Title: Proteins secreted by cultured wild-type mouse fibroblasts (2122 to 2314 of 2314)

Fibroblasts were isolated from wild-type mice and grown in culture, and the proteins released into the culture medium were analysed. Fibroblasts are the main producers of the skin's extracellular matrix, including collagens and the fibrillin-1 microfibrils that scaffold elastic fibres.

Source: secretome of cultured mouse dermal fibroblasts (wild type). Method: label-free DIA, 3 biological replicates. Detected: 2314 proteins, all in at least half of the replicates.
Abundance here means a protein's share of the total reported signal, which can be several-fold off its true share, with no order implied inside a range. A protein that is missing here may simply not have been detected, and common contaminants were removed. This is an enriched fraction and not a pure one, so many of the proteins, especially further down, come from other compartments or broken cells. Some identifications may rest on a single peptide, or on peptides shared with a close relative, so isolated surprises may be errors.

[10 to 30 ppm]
symbol,name,annotated_in
Abraxas2,BRISC complex subunit Abraxas 2,cytoplasm and nucleus
Acaca/Acacb,Acetyl-CoA carboxylase 1,cytoplasm and cytosol
Acadl,"Long-chain specific acyl-CoA dehydrogenase, mitochondrial",mitochondrion
Acin1,Apoptotic chromatin condensation inducer in the nucleus,nucleus and nucleoplasm
Adamts7,A disintegrin and metalloproteinase with thrombospondin motifs 7,secreted and extracellular space
Afg3l2/Ank2,Mitochondrial inner membrane m-AAA protease component AFG3L2,mitochondrion
Alcam,CD166 antigen,cell membrane and cell projection
Anxa4,Annexin A4,zymogen granule membrane
Apbb1ip,Amyloid beta A4 precursor protein-binding family B member 1-interacting protein,cell membrane and cell projection
Arhgef7,Rho guanine nucleotide exchange factor 7,cell junction and focal adhesion
Arih2,E3 ubiquitin-protein ligase ARIH2,nucleus and cytoplasm
Asph,Aspartyl/asparaginyl beta-hydroxylase,endoplasmic reticulum and sarcoplasmic reticulum membrane
Asrgl1,Isoaspartyl peptidase/L-asparaginase,cytoplasm
Atg4b,Cysteine protease ATG4B,cytoplasm and cytosol
Atrn,Attractin,cell membrane
B3glct,"Beta-1,3-glucosyltransferase",endoplasmic reticulum
Bclaf1,Bcl-2-associated transcription factor 1,cytoplasm and nucleus
Bzw2,eIF5-mimic protein 1,cytoplasm
Ccbe1,Collagen and calcium-binding EGF domain-containing protein 1,secreted
Cdh6,Cadherin-6,cell membrane
Cdk2,Cyclin-dependent kinase 2,cytoplasm and cytoskeleton
Celsr3,Cadherin EGF LAG seven-pass G-type receptor 3,cell membrane
Chd4,Chromodomain-helicase-DNA-binding protein 4,nucleus and cytoplasm
Cops7b,COP9 signalosome complex subunit 7b,cytoplasm and nucleus
Cox5a,"Cytochrome c oxidase subunit 5A, mitochondrial",mitochondrion
Crat,Carnitine O-acetyltransferase,endoplasmic reticulum and peroxisome
Cul4a,Cullin-4A,
Cul4b,Cullin-4B,cytoplasm and nucleus
Cwc27,Spliceosome-associated protein CWC27 homolog,nucleus
Cyp20a1,Cytochrome P450 20A1,membrane
Dglucy,"D-glutamate cyclase, mitochondrial",mitochondrion
Dnaja1,DnaJ homolog subfamily A member 1,membrane and cytoplasm
Dnmt1,DNA (cytosine-5)-methyltransferase 1,nucleus and cytoplasm
Dpp8,Dipeptidyl peptidase 8,cytoplasm
Eif3m,Eukaryotic translation initiation factor 3 subunit M,cytoplasm
Ephb2,Ephrin type-B receptor 2,cell membrane and cell projection
Ephb4,Ephrin type-B receptor 4,cell membrane
Exosc2,Exosome complex component RRP4,cytoplasm and nucleus
Exosc4,Exosome complex component RRP41,cytoplasm and nucleus
F13b,Coagulation factor XIII B chain,secreted
Fdx1,"Adrenodoxin, mitochondrial",mitochondrion
Fez2,Fasciculation and elongation protein zeta-2,
Fndc1,Fibronectin type III domain-containing 1,
Gcn1,Stalled ribosome sensor GCN1,cytoplasm
Gdf11,Growth/differentiation factor 11,secreted
Gemin5,Gem-associated protein 5,nucleus and nucleoplasm
Ghr,Growth hormone receptor,cell membrane and secreted
Gnas,Guanine nucleotide-binding protein G(s) subunit alpha isoforms XLas,cell membrane and apical cell membrane
Gsdmd,Gasdermin-D,cytoplasm and cytosol
H1-1/H1-2/H1-4/…,Histone H1.1,nucleus and chromosome
Hdac6,Protein deacetylase HDAC6,cytoplasm and cytoskeleton
Heatr5a,HEAT repeat-containing protein 5A,
Hfm1,Probable ATP-dependent DNA helicase HFM1,
Hgh1,Protein HGH1 homolog,
Hikeshi,Protein Hikeshi,cytoplasm and cytosol
Hnrnpm,Heterogeneous nuclear ribonucleoprotein M,nucleus
Hspb6,Heat shock protein beta-6,cytoplasm and nucleus
Hspbap1,HSPB1-associated protein 1,cytoplasm
Igf2bp3,Insulin-like growth factor 2 mRNA-binding protein 3,nucleus and cytoplasm
Irf3,Interferon regulatory factor 3,cytoplasm and nucleus
Jam3,Junctional adhesion molecule C,cell membrane and cell junction
Jup,Junction plakoglobin,cell junction and adherens junction
Kazald1,Kazal-type serine protease inhibitor domain-containing protein 1,secreted and extracellular space
Kifbp,KIF-binding protein,cytoplasm and cytoskeleton
Kpna1,Importin subunit alpha-5,cytoplasm and nucleus
Lama5,Laminin subunit alpha-5,secreted and extracellular space
Lfng,"Beta-1,3-N-acetylglucosaminyltransferase lunatic fringe",Golgi
Luzp1,Leucine zipper protein 1,cytoplasm and cytoskeleton
Lyplal1,Lysophospholipase-like protein 1,cytoplasm and cytosol
Map1lc3a,Microtubule-associated protein 1 light chain 3 alpha,endomembrane system and cytoplasmic vesicle
Mcm4,DNA replication licensing factor MCM4,nucleus and chromosome
Mcrip1,Mapk-regulated corepressor-interacting protein 1,nucleus and cytoplasm
Me2,"NAD-dependent malic enzyme, mitochondrial",mitochondrion
Med12,Mediator of RNA polymerase II transcription subunit 12,nucleus
Mospd2,Motile sperm domain-containing protein 2,endoplasmic reticulum
Mrto4,mRNA turnover protein 4 homolog,nucleus and nucleolus
Mta1/Mta2/Mta3,Metastasis-associated protein MTA1,nucleus and cytoplasm
Mycbp,c-Myc-binding protein,cytoplasm and nucleus
Napg,Gamma-soluble NSF attachment protein,membrane and Golgi
Nherf2,Na(+)/H(+) exchange regulatory cofactor NHE-RF2,endomembrane system and nucleus
Nolc1,Nucleolar and coiled-body phosphoprotein 1,nucleus and nucleolus
Nop2,28S rRNA (cytosine-C(5))-methyltransferase,nucleus and nucleolus
Npnt,Nephronectin,secreted and extracellular space
Nt5c2,Cytosolic purine 5'-nucleotidase,cytoplasm and cytosol
Nt5c3b,7-methylguanosine phosphate-specific 5'-nucleotidase,cytoplasm
Nudt9,"ADP-ribose pyrophosphatase, mitochondrial",mitochondrion
Numa1,Nuclear mitotic apparatus protein 1,nucleus and nucleoplasm
Nup37,Nucleoporin Nup37,chromosome and centromere
Pank4,4'-phosphopantetheine phosphatase,cytoplasm
Paox,Peroxisomal N(1)-acetyl-spermine/spermidine oxidase,peroxisome and cytoplasm
Papola,Poly(A) polymerase alpha,nucleus
Parp1,Poly [ADP-ribose] polymerase 1,chromosome and nucleus
Pde12,"2',5'-phosphodiesterase 12",mitochondrion
Pex5,Peroxisomal targeting signal 1 receptor,cytoplasm and cytosol
Pgm2l1,"Glucose 1,6-bisphosphate synthase",cytoplasm and cytosol
Phax,Phosphorylated adapter RNA export protein,nucleus and nucleoplasm
Pithd1,PITH domain-containing protein 1,cytoplasm
Plcb4,"1-phosphatidylinositol 4,5-bisphosphate phosphodiesterase",
Plcxd2,PI-PLC X domain-containing protein 2,nucleus
Por,NADPH--cytochrome P450 reductase,endoplasmic reticulum
Ppie,Peptidyl-prolyl cis-trans isomerase E,nucleus
Psmg1,Proteasome assembly chaperone 1,cytoplasm and endoplasmic reticulum
Psmg2,Proteasome assembly chaperone 2,nucleus
Ptges3l,Putative protein PTGES3L,
Ptprk,Receptor-type tyrosine-protein phosphatase kappa,membrane
Rab10,Ras-related protein Rab-10,cytoplasmic vesicle membrane and Golgi
Raph1,Ras association (RalGDS/AF-6) and pleckstrin homology domains 1,
Rbm39,RNA-binding protein 39,nucleus
Rbpms,RNA-binding protein with multiple splicing,nucleus and cytoplasm
Relch,RAB11-binding protein RELCH,recycling endosome and Golgi
Rhog,Rho-related GTP-binding protein RhoG,cell membrane
Ripk1,Receptor-interacting serine/threonine-protein kinase 1,cytoplasm and cell membrane
Rpa3,Replication protein A 14 kDa subunit,nucleus
Rpl32,Large ribosomal subunit protein eL32,cytoplasm
Rrm1,Ribonucleoside-diphosphate reductase large subunit,cytoplasm
Sap30bp,SAP30-binding protein,nucleus
Scrn3,Secernin-3,
Selenbp1/Selenbp2,Methanethiol oxidase,nucleus and cytoplasm
Serhl,Serine hydrolase-like protein,cytoplasm and perinuclear region
Sfn,14-3-3 protein sigma,cytoplasm and nucleus
Sh3bgrl2,SH3 domain-binding glutamic acid-rich-like protein 2,nucleus
Sh3bp1,SH3 domain-binding protein 1,cell projection and cell junction
Slc25a31/Slc25a5/Slc25a4,ADP/ATP translocase 4,mitochondrion and membrane
Slc38a10,Solute carrier family 38 member 10,membrane
Smndc1,Survival of motor neuron-related-splicing factor 30,nucleus and cajal body
Snap23,Synaptosomal-associated protein 23,cell membrane and synapse
Sncg,Gamma-synuclein,cytoplasm and perinuclear region
Sned1,"Sushi, nidogen and EGF-like domain-containing protein 1",secreted and extracellular space
Snrnp40,U5 small nuclear ribonucleoprotein 40 kDa protein,nucleus
Snrpb2/Snrpa,U2 small nuclear ribonucleoprotein B'',nucleus
Snrpf,Small nuclear ribonucleoprotein F,cytoplasm and cytosol
Snx27,Sorting nexin-27,early endosome membrane and cytoplasm
Son,Protein SON,nucleus
Sparcl1,SPARC-like protein 1,secreted and extracellular space
Specc1,Cytospin-B,nucleus and membrane
Src,Proto-oncogene tyrosine-protein kinase Src,cell membrane and mitochondrion
Srsf1,Serine/arginine-rich splicing factor 1,cytoplasm and nucleus
Tgfb2,Transforming growth factor beta-2 proprotein,secreted and extracellular space
Tjp1,Tight junction protein 1,cell membrane and cell junction
Tkfc,Triokinase/FMN cyclase,
Tmem132a,Transmembrane protein 132A,Golgi and endoplasmic reticulum
Tom1l2,TOM1-like protein 2,
Tomm70,Mitochondrial import receptor subunit TOM70,mitochondrion
Tpbg,Trophoblast glycoprotein,cell membrane
Trip10,Cdc42-interacting protein 4,cytoplasm and cytoskeleton
Tyms,Thymidylate synthase,nucleus and cytoplasm
Ube3a,Ubiquitin-protein ligase E3A,cytoplasm and nucleus
Uckl1,Uridine-cytidine kinase-like 1,cytoplasm and nucleus
Unc119b,Protein unc-119 homolog B,cell projection and cilium
Unc45a,Protein unc-45 homolog A,cytoplasm and perinuclear region
Vac14,Protein VAC14 homolog,endosome membrane and microsome membrane
Vps45,Vacuolar protein sorting-associated protein 45,Golgi and endosome membrane
Wdr5,WD repeat-containing protein 5,nucleus
Wdr6,tRNA (34-2'-O)-methyltransferase regulator WDR6,cytoplasm
Wdr81,WD repeat-containing protein 81,early endosome membrane and late endosome membrane
Wipi2,WD repeat domain phosphoinositide-interacting protein 2,preautophagosomal structure membrane
Xpo7,Exportin-7,cytoplasm and nucleus
Xrn2,5'-3' exoribonuclease 2,nucleus and nucleolus
Xxylt1,Xyloside xylosyltransferase 1,endoplasmic reticulum
Zc3hav1,Zinc finger CCCH-type antiviral protein 1,cytoplasm and nucleus

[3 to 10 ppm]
gene_name,protein,annotated_in
Abcf2,ATP-binding cassette sub-family F member 2,
Adamtsl1,ADAMTS-like protein 1,secreted and extracellular space
Add1,Alpha-adducin,cytoplasm and cytoskeleton
Aip,AH receptor-interacting protein,cytoplasm
Amy2a5/Amy1,Pancreatic alpha-amylase 2a5,secreted and extracellular space
Anxa7,Annexin A7,
Armt1,Damage-control phosphatase ARMT1,
Bmper,BMP-binding endothelial regulator protein,secreted
Cbx5,Chromobox protein homolog 5,nucleus and chromosome
Cog1,Conserved oligomeric Golgi complex subunit 1,Golgi
Cxcl1,Growth-regulated alpha protein,secreted
Dnajc13,DnaJ heat shock protein family (Hsp40) member C13,
Dock1,Dedicator of cytokinesis protein 1,cytoplasm and membrane
Emd,Emerin,nucleus
Erbin,Erbin,cell junction and hemidesmosome
Exosc8,Exosome complex component RRP43,cytoplasm and nucleus
Fen1,Flap endonuclease 1,nucleus and nucleolus
Gbp2,Guanylate-binding protein 2,cytoplasmic vesicle membrane and Golgi
Kgd4,Alpha-ketoglutarate dehydrogenase component 4,mitochondrion
Lect2,Leukocyte cell-derived chemotaxin-2,secreted
Mki67,Proliferation marker protein Ki-67,chromosome and nucleus
Pacs1,Phosphofurin acidic cluster sorting protein 1,Golgi
Pcdh7,Protocadherin 7,
Prkci,Protein kinase C iota type,cytoplasm and membrane
Robo1,Roundabout homolog 1,cell membrane and cell projection
Smarcc2/Smarcc1,SWI/SNF complex subunit SMARCC2,nucleus
Snap47,Synaptosomal-associated protein 47,endomembrane system and cytoplasm
Sntb1/Sntb2/Snta1,Beta-1-syntrophin,cell membrane and sarcolemma
Ttc38,Tetratricopeptide repeat protein 38,
Vps25,Vacuolar protein-sorting-associated protein 25,cytoplasm and endosome membrane
Wasl,Actin nucleation-promoting factor WASL,cytoplasm and cytoskeleton
Yipf5,Protein YIPF5,Golgi and cytoplasmic vesicle
Znf428,Zinc finger protein 428,